== Copper chelation with BCS versus vehicle in human REH leukemia cells: polar metabolites ==

REH B-cell precursor leukemia cells were treated for 6-8 days with 50 uM bathocuproinedisulfonic acid (BCS), a copper chelator that restricts copper uptake, and compared with vehicle. Copper deficiency can impair cytochrome c oxidase and hence mitochondrial respiration, on which some biosynthetic enzymes depend. Polar metabolites were measured by targeted HILIC LC-MS.

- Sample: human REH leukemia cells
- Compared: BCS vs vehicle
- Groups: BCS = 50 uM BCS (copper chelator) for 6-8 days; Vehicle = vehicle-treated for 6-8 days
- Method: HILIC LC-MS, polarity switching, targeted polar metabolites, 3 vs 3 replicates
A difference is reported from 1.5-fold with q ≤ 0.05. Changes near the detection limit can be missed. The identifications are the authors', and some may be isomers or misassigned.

Of 65 compounds compared, 15 were higher and 7 lower in “BCS” than in “Vehicle”.

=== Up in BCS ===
- Dihydroorotic acid	85x, 3/3 agree
- IMP	25x, 3/3 agree
- CMP	6.9x, 3/3 agree
- CAR 2:0	5.4x, 3/3 agree
- Glycerol 3-phosphate	5.2x, 3/3 agree
- UMP	4.3x, 3/3 agree
- Sedoheptulose 7-phosphate	3.8x, 3/3 agree
- Hexose phosphate	3.7x, 3/3 agree
- GMP	3.3x, 3/3 agree
- UDP	2.6x, 3/3 agree
- CDP-choline	2.5x, 3/3 agree
- CDP	2x, 3/3 agree
- Fructose 1,6-bisphosphate	2x, 3/3 agree
- Ribose 1-phosphate	1.6x, 3/3 agree

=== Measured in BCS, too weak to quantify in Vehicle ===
- Carbamoylaspartic acid	3/3 replicates

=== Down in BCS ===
- Saccharopine	19x, 3/3 agree
- Citric acid	4x, 3/3 agree
- Asparagine	3.6x, 3/3 agree
- Phosphoenolpyruvic acid	2.1x, 3/3 agree
- Phosphocholine	1.7x, 3/3 agree
- Phosphocreatine	1.7x, 3/3 agree
- Succinic acid	1.6x, 3/3 agree

Dihydroorotate rises about 85-fold, and carbamoylaspartate is detected only in BCS-treated cells. This points to a block at the respiration-linked enzyme dihydroorotate dehydrogenase. IMP and several nucleotide mono- and diphosphates also accumulate, whereas citrate, asparagine and saccharopine fall.